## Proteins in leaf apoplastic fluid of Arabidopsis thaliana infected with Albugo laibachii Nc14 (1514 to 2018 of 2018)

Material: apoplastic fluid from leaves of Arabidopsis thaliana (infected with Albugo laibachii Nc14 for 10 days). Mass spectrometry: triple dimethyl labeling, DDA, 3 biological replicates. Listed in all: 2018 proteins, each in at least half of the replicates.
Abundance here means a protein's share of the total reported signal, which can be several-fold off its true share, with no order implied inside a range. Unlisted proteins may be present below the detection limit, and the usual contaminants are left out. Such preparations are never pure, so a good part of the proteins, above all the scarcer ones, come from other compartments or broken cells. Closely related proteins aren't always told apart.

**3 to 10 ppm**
- AAE13, Malonate--CoA ligase
- ACA4, Calcium-transporting ATPase 4, plasma membrane-type
- ACA8, Calcium-transporting ATPase 8, plasma membrane-type
- ACLA-1, ATP-citrate synthase alpha chain protein 1
- ACLA-3, ATP-citrate synthase alpha chain protein 3
- ACX3, Acyl-coenzyme A oxidase 3, peroxisomal
- AGD12, ADP-ribosylation factor GTPase-activating protein AGD12
- AHA2, ATPase 2, plasma membrane-type
- AIG2LC, AIG2-like protein C
- AlNc14C17G1822, geranylge from Albugo laibachii
- AlNc14C191G8455, Mitochond from Albugo laibachii
- AlNc14C212G8931, RNAbinding from Albugo laibachii
- AlNc14C270G9946, conserved hy from Albugo laibachii
- AlNc14C46G3713, ubiquitin from Albugo laibachii
- APF2, Aspartyl protease family protein 2
- APX3/APX5, L-ascorbate peroxidase 3
- APX6, Putative L-ascorbate peroxidase 6
- ARD4, Acireductone dioxygenase 4
- At1g05835, Uncharacterized protein At1g05835
- At1g09390, GDSL esterase/lipase At1g09390
- At1g09980, Putative serine esterase family protein
- At1g12570, At1g12570
- At1g14810, Aspartate-semialdehyde dehydrogenase
- At1g20030, At1g20030
- At1g26160, 5-deoxynucleotidase
- At1g27530, Ubiquitin-fold modifier-conjugating enzyme 1
- At1g28680, Anthranilate N-hydroxycinnamoyl/benzoyltransferase, putative
- At1g52670, Is a member of the PF
- At1g53430/At1g53440, Probable LRR receptor-like serine/threonine-protein kinase At1g53430
- At1g54780, UPF0603 protein At1g54780, chloroplastic
- At1g60070, AP-1 complex subunit gamma-2
- At1g66250, Glucan endo-1,3-beta-glucosidase 2
- At1g73230, Nascent polypeptide-associated complex subunit beta
- At2g04039, DUF2996 family protein
- At2g21385, Uncharacterized protein
- At2g23200, Probable receptor-like protein kinase At2g23200
- At2g25280, AmmeMemoRadiSam system protein B
- At2g25830, Probable transcriptional regulatory protein At2g25830
- At2g26730, Probable inactive receptor kinase At2g26730
- At2g27500, Glucan endo-1,3-beta-glucosidase 14
- At2g29290/At2g29370, Tropinone reductase homolog At2g29290
- At2g37020, Translin family protein
- At2g44310, Calcium-binding EF-hand family protein
- At3g04600, Tryptophan--tRNA ligase, cytoplasmic
- At3g12390/At5g13850, Nascent polypeptide-associated complex subunit alpha-like protein 1
- At3g16190, Probable inactive nicotinamidase At3g16190
- At3g17640, Leucine-rich repeat (LRR) family protein
- At3g17770, At3g17770
- At3g18050, GPI-anchored protein
- At3g18860, AT3g18860/MCB22_3
- At3g45310, Thiol protease aleurain-like
- At3g53970, Probable proteasome inhibitor
- At3g53990, Adenine nucleotide alpha hydrolases-like superfamily protein
- At3g55140, Pectate lyase
- At3g55410, 2-oxoglutarate dehydrogenase, E1 component
- At4g01897, At4g01897
- At4g03200, Catalytics
- At4g13780, Methionine--tRNA ligase, cytoplasmic
- At4g15545, Uncharacterized protein At4g15545
- At4g16060, Uncharacterized protein
- At4g17470, Alpha/beta-Hydrolases superfamily protein
- At4g28100, Uncharacterized GPI-anchored protein At4g28100
- At4g29120, Probable 3-hydroxyisobutyrate dehydrogenase-like 1, mitochondrial
- At4g29240, Extensin-like protein
- At4g29670, Thioredoxin-like 2-2, chloroplastic
- At4g33640, Costars family protein At4g33640
- At4g34215, Probable carbohydrate esterase At4g34215
- At4g38350, Patched family protein
- At4g39830, L-ascorbate oxidase
- At5g01750, Protein LURP-one-related 15
- At5g02050, At5g02050
- At5g16590, Probable inactive receptor kinase At5g16590
- At5g19150, ATP-dependent (S)-NAD(P)H-hydrate dehydratase
- At5g21060, Homoserine dehydrogenase
- At5g22860, Prolylcarboxypeptidase-like protein
- At5g26330, At5g26330
- At5g35170, Adenylate kinase 5, chloroplastic
- At5g37475, Eukaryotic translation initiation factor 3 subunit J
- At5g39080, Acyltransferase-like protein
- At5g39570, Uncharacterized protein At5g39570
- At5g43960, Nuclear transport factor 2 (NTF2) family protein with RNA binding (RRM-RBD-RNP motifs) domain-containing protein
- At5g44410, Berberine bridge enzyme-like 27
- At5g48960, HAD-superfamily hydrolase, subfamily IG, 5-nucleotidase
- At5g67150, Anthranilate N-hydroxycinnamoyl/benzoyltransferase-like protein
- ATJ2/ATJ3, Chaperone protein dnaJ 2
- ATOZI1, AT0ZI1 protein
- BAM3, Beta-amylase 3, chloroplastic
- BCAT4, Methionine aminotransferase BCAT4
- BGAL17, Beta-galactosidase 17
- BGAL5, Beta-galactosidase 5
- BGLU15, Beta-glucosidase 15
- CCA16405 from Albugo laibachii
- CCA20045 from Albugo laibachii
- CCI10815.1, unnamed protein product from Albugo laibachii
- CCI10900.1, unnamed protein product from Albugo laibachii
- CCI10986.1, unnamed protein product from Albugo laibachii
- CCI11010.1, unnamed protein product from Albugo laibachii
- CCI40015.1, unnamed protein product from Albugo laibachii
- CCI40366.1, unnamed protein product from Albugo laibachii
- CCI40768.1, unnamed protein product from Albugo laibachii
- CCI41210.1, unnamed protein product from Albugo laibachii
- CCI41260.1, unnamed protein product from Albugo laibachii
- CCI41559.1, unnamed protein product from Albugo laibachii
- CCI41663.1, unnamed protein product from Albugo laibachii
- CCI41753.1, unnamed protein product from Albugo laibachii
- CCI41832.1, unnamed protein product from Albugo laibachii
- CCI41986.1, unnamed protein product from Albugo laibachii
- CCI42062.1, unnamed protein product from Albugo laibachii
- CCI42280.1, unnamed protein product from Albugo laibachii
- CCI42366.1, unnamed protein product from Albugo laibachii
- CCI42492.1, unnamed protein product from Albugo laibachii
- CCI42608.1, unnamed protein product from Albugo laibachii
- CCI42636.1, unnamed protein product from Albugo laibachii
- CCI42682.1, unnamed protein product from Albugo laibachii
- CCI42892.1, unnamed protein product from Albugo laibachii
- CCI42951.1, unnamed protein product from Albugo laibachii
- CCI43253.1, unnamed protein product from Albugo laibachii
- CCI43351.1, unnamed protein product from Albugo laibachii
- CCI43498.1, unnamed protein product from Albugo laibachii
- CCI43568.1, unnamed protein product from Albugo laibachii
- CCI44207.1, unnamed protein product from Albugo laibachii
- CCI44297.1, unnamed protein product from Albugo laibachii
- CCI44427.1, unnamed protein product from Albugo laibachii
- CCI44919.1, unnamed protein product from Albugo laibachii
- CCI45303.1, unnamed protein product from Albugo laibachii
- CCI45523.1, unnamed protein product from Albugo laibachii
- CCI45936.1, unnamed protein product from Albugo laibachii
- CCI46013.1, unnamed protein product from Albugo laibachii
- CCI46025.1, unnamed protein product from Albugo laibachii
- CCI46088.1, unnamed protein product from Albugo laibachii
- CCI46091.1, unnamed protein product from Albugo laibachii
- CCI46228.1, unnamed protein product from Albugo laibachii
- CCI46414.1, unnamed protein product from Albugo laibachii
- CCI46588.1, unnamed protein product from Albugo laibachii
- CCI46683.1, unnamed protein product from Albugo laibachii
- CCI46763.1, unnamed protein product from Albugo laibachii
- CCI46913.1, unnamed protein product from Albugo laibachii
- CCI47371.1, unnamed protein product from Albugo laibachii
- CCI47434.1, unnamed protein product from Albugo laibachii
- CCI47444.1, unnamed protein product from Albugo laibachii
- CCI47610.1, unnamed protein product from Albugo laibachii
- CCI47907.1, unnamed protein product from Albugo laibachii
- CCI48352.1, unnamed protein product from Albugo laibachii
- CCI49098.1, unnamed protein product from Albugo laibachii
- CCI49446.1, unnamed protein product from Albugo laibachii
- CCI49555.1, unnamed protein product from Albugo laibachii
- CCI49771.1, unnamed protein product from Albugo laibachii
- CCI50234.1, unnamed protein product from Albugo laibachii
- CCI50359.1, unnamed protein product from Albugo laibachii
- CHY1, 3-hydroxyisobutyryl-CoA hydrolase 1
- CLH1, Chlorophyllase-1
- CLPP2, ATP-dependent Clp protease proteolytic subunit 2, mitochondrial
- CLPP5, ATP-dependent Clp protease proteolytic subunit 5, chloroplastic
- CLPR2, ATP-dependent Clp protease proteolytic subunit-related protein 2, chloroplastic
- CLPR4, ATP-dependent Clp protease proteolytic subunit-related protein 4, chloroplastic
- CML20, Probable calcium-binding protein CML20
- CNX1, Molybdopterin biosynthesis protein CNX1
- CPLS1, ATP-dependent Clp protease adapter protein CLPS1, chloroplastic
- CSY4, Citrate synthase 4, mitochondrial
- CUTA, Protein CutA, chloroplastic
- CWINV6, Beta-fructofuranosidase, insoluble isoenzyme CWINV6
- CYSD1, Bifunctional L-3-cyanoalanine synthase/cysteine synthase D1
- DHAR2, Glutathione S-transferase DHAR2
- DHDPS1, 4-hydroxy-tetrahydrodipicolinate synthase 1, chloroplastic
- DJ1B, Protein DJ-1 homolog B
- DJ1E, DJ-1 protein homolog E
- dl4665w, L-lactate dehydrogenase
- DRT102, DNA damage-repair/toleration protein DRT102
- DSK2B, Ubiquitin domain-containing protein DSK2b
- emb2734, ARM repeat superfamily protein
- EMB2768, Tyrosine--tRNA ligase, chloroplastic/mitochondrial
- ENDO2, Endonuclease 2
- ETFB, Electron transfer flavoprotein subunit beta, mitochondrial
- EXL1, Protein EXORDIUM-like 1
- EXPA6, Expansin-A6
- F14L17.20, F14L17.20 protein
- F15E12.10, Eukaryotic translation initiation factor 3 subunit J
- F15E12.7, Eukaryotic aspartyl protease family protein
- F20D22.6, Protein-synthesizing GTPase
- F24M12.40, soluble epoxide hydrolase
- F4P13.13, Glucose-6-phosphate 1-epimerase
- FER3, Ferritin-3, chloroplastic
- FIP1, GEM-like protein 1
- FKBP12, Peptidyl-prolyl cis-trans isomerase FKBP12
- FLA17, Fasciclin-like arabinogalactan protein 17
- FLA4, Fasciclin-like arabinogalactan protein 4
- FOLB1, Dihydroneopterin aldolase 1
- FSD3, Superoxide dismutase [Fe] 3, chloroplastic
- GATA, Glutamyl-tRNA(Gln) amidotransferase subunit A, chloroplastic/mitochondrial
- GATB, Glutamyl-tRNA(Gln) amidotransferase subunit B, chloroplastic/mitochondrial
- GATC, Glutamyl-tRNA(Gln) amidotransferase subunit C, chloroplastic/mitochondrial
- GDI2, Guanosine nucleotide diphosphate dissociation inhibitor 2
- GDPD6, Glycerophosphodiester phosphodiesterase GDPD6
- GGR, Heterodimeric geranylgeranyl pyrophosphate synthase small subunit, chloroplastic
- GRXC1, Glutaredoxin-C1
- GSTL1, Glutathione S-transferase L1
- GSTU13, Glutathione S-transferase U13
- GSTU16, Glutathione S-transferase U16
- HISN3, 1-(5-phosphoribosyl)-5-[(5-phosphoribosylamino)methylideneamino] imidazole-4-carboxamide isomerase HISN3, chloroplastic
- HMGB3/HMGB2, High mobility group B protein 3
- HO1, Heme oxygenase 1, chloroplastic
- HOZ, Non-canonical heme oxygenase HOZ, chloroplastic
- HSK, Homoserine kinase
- HSP90-7, Endoplasmin homolog
- IF3-2/IF3-4, Translation initiation factor IF3-2, chloroplastic
- IGMT4/IGMT2/IGMT3/…, Indole glucosinolate O-methyltransferase 4
- IGPS, Indole-3-glycerol phosphate synthase, chloroplastic
- ILL4, IAA-amino acid hydrolase ILR1-like 4
- IMPA2, Importin subunit alpha-2
- IPS1, Inositol-3-phosphate synthase isozyme 1
- JOX2, Jasmonate-induced oxygenase 2
- KAS1, 3-oxoacyl-[acyl-carrier-protein] synthase I, chloroplastic
- LAMP1, Probable glutamate carboxypeptidase LAMP1
- LECRK41, L-type lectin-domain containing receptor kinase IV.1
- LLR3, At3g05990
- LPR2, Multicopper oxidase LPR2
- MAP2B/MAP2A, Methionine aminopeptidase 2B
- MJG14.7, At5g37070
- MPPalpha1, Probable mitochondrial-processing peptidase subunit alpha-1, mitochondrial
- MSI4/MSI5, WD-40 repeat-containing protein MSI4
- MSR2, Protein MANNAN SYNTHESIS-RELATED 2
- NAGK, Acetylglutamate kinase, chloroplastic
- NIC1, Nicotinamidase 1
- NPSN13/NPSN12, Novel plant SNARE 13
- NSF, Vesicle-fusing ATPase
- NSH3, Nucleoside hydrolase 3
- ORP3C, Oxysterol-binding protein-related protein 3C
- OVA3, Glutamate--tRNA ligase, chloroplastic/mitochondrial
- OVA4, Tryptophan--tRNA ligase, chloroplastic/mitochondrial
- P23-1, Co-chaperone protein p23-1
- PAL1/PAL3/PAL4, Phenylalanine ammonia-lyase 1
- PAP29, Probable inactive purple acid phosphatase 29
- PAP9, Probable inactive purple acid phosphatase 9
- PAPP5, Serine/threonine-protein phosphatase 5
- PCNA/PCNA2, Proliferating cellular nuclear antigen 1
- PCS1, Glutathione gamma-glutamylcysteinyltransferase 1
- PDH-E1 BETA, Pyruvate dehydrogenase E1 component subunit beta-2, chloroplastic
- PER37, Peroxidase 37
- PFD5, Prefoldin subunit 5
- PFK5, ATP-dependent 6-phosphofructokinase 5, chloroplastic
- PHB3, Prohibitin-3, mitochondrial
- PIP1-3, Aquaporin PIP1-3
- PLDDELTA, Phospholipase D delta
- PMAT1, Phenolic glucoside malonyltransferase 1
- PME32, Probable pectinesterase/pectinesterase inhibitor 32
- PPOX2, Pyridoxine/pyridoxamine 5'-phosphate oxidase 2
- PRXIIF, Peroxiredoxin-2F, mitochondrial
- PSB27-1, Photosystem II repair protein PSB27-H1, chloroplastic
- psbF, Cytochrome b559 subunit beta
- PURA1, Transcription factor Pur-alpha 1
- PXMT1, Paraxanthine methyltransferase 1
- RAF1.2, Rubisco accumulation factor 1.2, chloroplastic
- RBP47B', Polyadenylate-binding protein RBP47B'
- RFS5, Probable galactinol--sucrose galactosyltransferase 5
- RGP5, Probable UDP-arabinopyranose mutase 5
- RLPH2, Tyrosine-protein phosphatase RLPH2
- RPL10AA, Large ribosomal subunit protein uL1z
- RPL10AB, Large ribosomal subunit protein uL1y
- RPL12A/RPL12B/RPL12C, Large ribosomal subunit protein uL11z
- RPL13AA, Large ribosomal subunit protein uL13z
- RPL18B, Large ribosomal subunit protein eL18y
- RPL21, Large ribosomal subunit protein bL21c
- RPL22B, Large ribosomal subunit protein eL22z
- RPL36AA, Large ribosomal subunit protein eL42z/eL42y
- RPL38A, Large ribosomal subunit protein eL38z/eL38y
- RPL7C/RPL7D, Large ribosomal subunit protein uL30x
- RPN3A, 26S proteasome non-ATPase regulatory subunit 3 homolog A
- RPN5A/RPN5B, 26S proteasome non-ATPase regulatory subunit 12 homolog A
- RPN6, 26S proteasome non-ATPase regulatory subunit 11 homolog
- RPN7, 26S proteasome non-ATPase regulatory subunit 6 homolog
- RPN8A/RPN8B, 26S proteasome non-ATPase regulatory subunit 7 homolog A
- RPN9A, 26S proteasome non-ATPase regulatory subunit 13 homolog A
- RPP0B/RPP0A/RPP0C, Large ribosomal subunit protein uL10y
- RPS19A, Small ribosomal subunit protein eS19z
- RPS21B, Small ribosomal subunit protein eS21z
- RPS23B/RPS23A, Small ribosomal subunit protein uS12y
- rps5, Small ribosomal subunit protein uS5c
- RPS9, Small ribosomal subunit protein uS9c
- RPT1A, 26S proteasome regulatory subunit 7 homolog A
- RPT6A/RPT6B, 26S proteasome regulatory subunit 8 homolog A
- S-ACP-DES5/S-ACP-DES1, Stearoyl-[acyl-carrier-protein] 9-desaturase 5, chloroplastic
- SAM1, S-adenosylmethionine synthase 1
- SBT4.14, Subtilisin-like protease SBT4.14
- SCPL10, Serine carboxypeptidase-like 10
- SCPL13, Serine carboxypeptidase-like 13
- SCPL25, Serine carboxypeptidase-like 25
- SCPL9, Serine carboxypeptidase-like 9
- SHM3, Serine hydroxymethyltransferase 3, chloroplastic
- SMD3B/SMD3A/At1g20600, Small nuclear ribonucleoprotein SmD3b
- SOT16, Cytosolic sulfotransferase 16
- SSL11, Protein STRICTOSIDINE SYNTHASE-LIKE 11
- STR16, Thiosulfate sulfurtransferase 16, chloroplastic
- SUR1, S-alkyl-thiohydroximate lyase SUR1
- SYNC1, Asparagine--tRNA ligase, cytoplasmic 1
- SYNO, Asparagine--tRNA ligase, chloroplastic/mitochondrial
- SYP121, Syntaxin-121
- SYP71, Syntaxin-71
- SYT5, Synaptotagmin-5
- T16L4.210, Alkaline-phosphatase-like family protein
- T1E3_70, Aspartyl aminopeptidase
- T28K15.4, Transaldolase
- T30F21.21, F3F9.4
- T8B10_110, At3g60450
- T8P19.230, HXXXD-type acyl-transferase family protein
- TBL45, Protein trichome birefringence-like 45
- THF1, Protein THYLAKOID FORMATION 1, chloroplastic
- TIF3B1, Eukaryotic translation initiation factor 3 subunit B
- TIF3D1, Eukaryotic translation initiation factor 3 subunit D
- TIF4A-2, Eukaryotic initiation factor 4A-2
- TIG, Trigger factor-like protein TIG, Chloroplastic
- TMK4, Receptor-like kinase TMK4
- TPK1/TPK2, Thiamine pyrophosphokinase 1
- TPR2, Topless-related protein 2
- TRX2, Thioredoxin H2
- TRX4, Thioredoxin H4
- TTM3, Triphosphate tunnel metalloenzyme 3
- TUFA, Elongation factor Tu, chloroplastic
- TWN2, Valine--tRNA ligase, mitochondrial 1
- U2AF65B, Splicing factor U2af large subunit B
- UAH, Ureidoglycolate hydrolase
- UFD1
- UGD3/UGD4, UDP-glucose 6-dehydrogenase 3
- UGT78D2/UGT78D1, Flavonol 3-O-glucosyltransferase
- UGT88A1, UDP-glycosyltransferase 88A1
- UROS, Uroporphyrinogen-III synthase, chloroplastic
- VHA-H, V-type proton ATPase subunit H
- VSR4, Vacuolar-sorting receptor 4
- WDL4, Protein WVD2-like 4
- WHY3, Single-stranded DNA-binding protein WHY3, chloroplastic
- XDH1/XDH2, Xanthine dehydrogenase 1
- XTH11, Probable xyloglucan endotransglucosylase/hydrolase protein 11
- XTH31, Xyloglucan endotransglucosylase/hydrolase protein 31
- XTH33, Probable xyloglucan endotransglucosylase/hydrolase protein 33

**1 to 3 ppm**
- 3MMP, Metalloendoproteinase 3-MMP
- ACD6, Protein ACCELERATED CELL DEATH 6
- ACX1.2, Putative peroxisomal acyl-coenzyme A oxidase 1.2
- AIM1, Peroxisomal fatty acid beta-oxidation multifunctional protein AIM1
- AlNc14C464G11796, methionine from Albugo laibachii
- ALPHA-ADR/ALPHAC-AD, AP-2 complex subunit alpha-1
- At1g06900, Nardilysin-like
- At1g20880, RNA-binding (RRM/RBD/RNP motifs) family protein
- At1g21630, Calcium-binding EF hand family protein
- At1g22280, Probable protein phosphatase 2C 9
- At1g55090, Glutamine-dependent NAD(+) synthetase
- At1g75280, Isoflavone reductase homolog P3
- At2g21870, Probable ATP synthase 24 kDa subunit, mitochondrial
- At2g25940, Vacuolar-processing enzyme alpha-isozyme
- At2g26230, Uricase
- At2g29310, Tropinone reductase homolog At2g29310
- At2g35450, Catalytic/ hydrolase
- At2g37690, AIR carboxylase
- At2g42690, Phospholipase A1-IIdelta
- At2g43610, Endochitinase At2g43610
- At2g45990, AT2G45990 protein
- At3g19990, At3g19990
- At3g50560, AT3g50560/T20E23_160
- At4g09040, RNA-binding (RRM/RBD/RNP motifs) family protein
- At4g13720, Inosine triphosphate pyrophosphatase
- At4g17100, Poly(U)-specific endoribonuclease-B protein
- At4g21105, Cytochrome-c oxidase/ electron carrier
- At4g28706, At4g29227
- At4g33760, Aspartate--tRNA ligase, chloroplastic/mitochondrial
- At4g36440, G-protein coupled receptor
- At5g08100, Isoaspartyl peptidase/L-asparaginase 1
- At5g09620, Octicosapeptide/Phox/Bem1p family protein
- At5g11900, Translation machinery-associated protein 22
- At5g13450, ATP synthase subunit O, mitochondrial
- At5g19100, Eukaryotic aspartyl protease family protein
- At5g19110, Eukaryotic aspartyl protease family protein
- At5g45670, GDSL esterase/lipase At5g45670
- At5g47190/At4g17560, Large ribosomal subunit protein bL19cy
- At5g48220, Indole-3-glycerol-phosphate synthase
- At5g58200, Calcineurin-like metallo-phosphoesterase superfamily protein
- CAD4, Cinnamyl alcohol dehydrogenase 4
- CCD1, Carotenoid 9,10(9',10')-cleavage dioxygenase 1
- CCI10477.1, unnamed protein product from Albugo laibachii
- CCI10952.1, unnamed protein product from Albugo laibachii
- CCI11107.1, unnamed protein product from Albugo laibachii
- CCI11790.1, unnamed protein product from Albugo laibachii
- CCI39711.1, unnamed protein product from Albugo laibachii
- CCI41834.1, unnamed protein product from Albugo laibachii
- CCI41845.1, unnamed protein product from Albugo laibachii
- CCI42015.1, unnamed protein product from Albugo laibachii
- CCI42177.1, unnamed protein product from Albugo laibachii
- CCI44051.1, unnamed protein product from Albugo laibachii
- CCI44362.1, unnamed protein product from Albugo laibachii
- CCI44606.1, unnamed protein product from Albugo laibachii
- CCI45302.1, unnamed protein product from Albugo laibachii
- CCI45793.1, unnamed protein product from Albugo laibachii
- CCI45834.1, unnamed protein product from Albugo laibachii
- CCI46078.1, unnamed protein product from Albugo laibachii
- CCI46443.1, unnamed protein product from Albugo laibachii
- CCI46539.1, unnamed protein product from Albugo laibachii
- CCI46862.1, unnamed protein product from Albugo laibachii
- CCI47902.1, unnamed protein product from Albugo laibachii
- CCI47926.1, unnamed protein product from Albugo laibachii
- CCI48051.1, unnamed protein product from Albugo laibachii
- CCI48441.1, unnamed protein product from Albugo laibachii
- CCI48745.1, unnamed protein product from Albugo laibachii
- CCI49563.1, unnamed protein product from Albugo laibachii
- CCI50731.1, unnamed protein product from Albugo laibachii
- CCI50807.1, unnamed protein product, partial from Albugo laibachii
- CCT2, T-complex protein 1 subunit beta
- CLPB3, Chaperone protein ClpB3, chloroplastic
- CXE8, Probable carboxylesterase 8
- CYP18-2, Peptidyl-prolyl cis-trans isomerase CYP18-2
- DABB1, Stress-response A/B barrel domain-containing protein DABB1
- DAPB3, Dihydrodipicolinate reductase-like protein CRR1, chloroplastic
- DDB1A/DDB1B, DNA damage-binding protein 1a
- ECI3, Enoyl-CoA delta isomerase 3
- ECT2/ECT4, YTH domain-containing protein ECT2
- EDD1, Glycine--tRNA ligase, chloroplastic/mitochondrial 2
- ELI5, Phenylacetaldehyde synthase
- EPSIN2/EPSIN3, Clathrin interactor EPSIN 2
- F11C1_110, Anthranilate N-hydroxycinnamoyl/benzoyltransferase-like protein
- F7F23.11, GrpE protein homolog
- FLS1, Flavonol synthase/flavanone 3-hydroxylase
- FSD2, Superoxide dismutase [Fe] 2, chloroplastic
- GEK1, D-aminoacyl-tRNA deacylase
- GGPPS1, Heterodimeric geranylgeranyl pyrophosphate synthase large subunit 1, chloroplastic
- GLCNAC1PUT2/GLCNAC1PUT1, UDP-N-acetylglucosamine diphosphorylase 2
- GLL22, GDSL esterase/lipase 22
- GRXC5, Glutaredoxin-C5, chloroplastic
- GWD3, Phosphoglucan, water dikinase, chloroplastic
- HISN7, Bifunctional phosphatase IMPL2, chloroplastic
- IBI1, Aspartate--tRNA ligase 2, cytoplasmic
- ISPG, 4-hydroxy-3-methylbut-2-en-1-yl diphosphate synthase (ferredoxin), chloroplastic
- LECRK43, L-type lectin-domain containing receptor kinase IV.3
- LECRK82, L-type lectin-domain containing receptor kinase VIII.2
- MAPDA, N6-mAMP deaminase
- MCD7.8, Pyruvate kinase
- MDB19.14, Alpha glucosidase-like protein
- MES9, Methylesterase 9
- MIK2, MDIS1-interacting receptor like kinase 2
- MMT1, Methionine S-methyltransferase
- MVP1, Inactive GDSL esterase/lipase-like protein 25
- NATA1, L-ornithine N5-acetyltransferase NATA1
- NFS2, Cysteine desulfurase 1, chloroplastic
- NHX1/NHX2, Sodium/hydrogen exchanger 1
- NTF2, Nuclear transport factor 2
- OSM34, Osmotin-like protein OSM34
- PAF2, Proteasome subunit alpha type-1-B
- PAP8, Purple acid phosphatase 8
- PAT1, Anthranilate phosphoribosyltransferase, chloroplastic
- PCR1, Protein PLANT CADMIUM RESISTANCE 1
- PDIL1-3, Protein disulfide isomerase-like 1-3
- PDIL1-6, Protein disulfide isomerase-like 1-6
- PER19, Peroxidase 19
- PER63, Peroxidase 63
- PFK1, ATP-dependent 6-phosphofructokinase 1
- PFP-ALPHA1/PFP-ALPHA2, Pyrophosphate--fructose 6-phosphate 1-phosphotransferase subunit alpha 1
- PKP2, Plastidial pyruvate kinase 2
- PMR5, Protein PMR5
- PPA4/PPA3, Soluble inorganic pyrophosphatase 4
- PSBS, Photosystem II 22 kDa protein, chloroplastic
- QCR7-1, Cytochrome b-c1 complex subunit 7-1, mitochondrial
- RABB1C, Ras-related protein RABB1c
- RAF1.1, Rubisco accumulation factor 1.1, chloroplastic
- RGLG4, E3 ubiquitin-protein ligase RGLG4
- RH56/RH15, DEAD-box ATP-dependent RNA helicase 56
- RPL13D, Large ribosomal subunit protein eL13x
- RPL35AA/RPL35AC/RPL35AB/…, Large ribosomal subunit protein eL33w
- RPN2A, 26S proteasome non-ATPase regulatory subunit 1 homolog A
- RPS11C, Small ribosomal subunit protein uS17x
- RPS2B/RPS2A, Small ribosomal subunit protein uS5y/uS5u/uS5v
- SBT2.6, Subtilisin-like protease SBT2.6
- SCPL27, Serine carboxypeptidase-like 27
- SEC31B, Protein transport protein SEC31 homolog B
- SS1, Starch synthase 1, chloroplastic/amyloplastic
- T19K24.16, At5g44730
- TIP2-1, Aquaporin TIP2-1
- TOM2AH2, Tetraspanin-18
- TOPP6, Serine/threonine-protein phosphatase PP1 isozyme 6
- UGT74B1, UDP-glycosyltransferase 74B1
- UGT74F2/UGT74F1, UDP-glycosyltransferase 74F2
- UGT75D1, UDP-glycosyltransferase 75D1
- UGT89C1, Flavonol 7-O-rhamnosyltransferase
- UP3, Stress-response A/B barrel domain-containing protein UP3
- VCS, Enhancer of mRNA-decapping protein 4
- VPS26A/VPS26B, Vacuolar protein sorting-associated protein 26A
- WAK2/WAK1/WAK4/…, Wall-associated receptor kinase 2
- XTH25, Probable xyloglucan endotransglucosylase/hydrolase protein 25

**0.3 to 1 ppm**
- AKHSDH1, Bifunctional aspartokinase/homoserine dehydrogenase 1, chloroplastic from Arabidopsis thaliana
- At1g12460, Probable LRR receptor-like serine/threonine-protein kinase At1g12460 from Arabidopsis thaliana
- At1g27030, 2-oxoadipate dioxygenase/decarboxylase from Arabidopsis thaliana
- At1g28350/At2g33840, Tyrosine--tRNA ligase 2, cytoplasmic from Arabidopsis thaliana
- At1g74320, Probable choline kinase 2 from Arabidopsis thaliana
- At5g13030, Selenoprotein O from Arabidopsis thaliana
- CCI41170.1, unnamed protein product from Albugo laibachii
- CCI41887.1, unnamed protein product from Albugo laibachii
- CCI41974.1, unnamed protein product from Albugo laibachii
- CCI43490.1, unnamed protein product from Albugo laibachii
- CCI44788.1, unnamed protein product from Albugo laibachii
- CCI46268.1, unnamed protein product from Albugo laibachii
- CCI47906.1, unnamed protein product from Albugo laibachii
- CCI47940.1, unnamed protein product from Albugo laibachii
- CCI48173.1, unnamed protein product from Albugo laibachii
- F-ATMBP, Myrosinase-binding protein 2 from Arabidopsis thaliana
- IRK, Probable LRR receptor-like serine/threonine-protein kinase IRK from Arabidopsis thaliana
- PHOT1, Phototropin-1 from Arabidopsis thaliana
- RPN12A, 26S proteasome non-ATPase regulatory subunit 8 homolog A from Arabidopsis thaliana
- SD16, Receptor-like serine/threonine-protein kinase SD1-6 from Arabidopsis thaliana

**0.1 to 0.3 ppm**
- At4g34150, At4g34150 from Arabidopsis thaliana
- CCI41049.1, unnamed protein product from Albugo laibachii
- CCI44934.1, unnamed protein product from Albugo laibachii